Title: Peptidylprolyl isomerase (5573443) in Aedes aegypti

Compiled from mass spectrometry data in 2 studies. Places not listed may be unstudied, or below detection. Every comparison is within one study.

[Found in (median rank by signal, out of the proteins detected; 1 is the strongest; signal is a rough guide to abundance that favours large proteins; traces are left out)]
- testis (Aedes aegypti with Wolbachia pipientis)  #300 of 2400 (1 study)
- Aag-2 cells  #640 of 1400 (1 study)
- Aag-2 cells (Aedes aegypti with Chikungunya virus)  #800 of 1300 (1 study)

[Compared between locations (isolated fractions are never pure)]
- Aedes aegypti | early embryo vs testis | 12× lower (n=3)